# peptidyl-tRNA hydrolase (Ptrh2) in Mesocricetus auratus

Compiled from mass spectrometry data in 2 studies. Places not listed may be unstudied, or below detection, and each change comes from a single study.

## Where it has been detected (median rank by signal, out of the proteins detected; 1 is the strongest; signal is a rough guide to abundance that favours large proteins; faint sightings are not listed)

- inferior colliculus; rank 2300 of 5000 (1 study)
- BHK-21 cells; rank 3000 of 7000 (1 study)

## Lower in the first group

- 4 °C cold exposure vs 37 °C [hamster BHK-21 fibroblast cells]: 1.4-fold (n=4)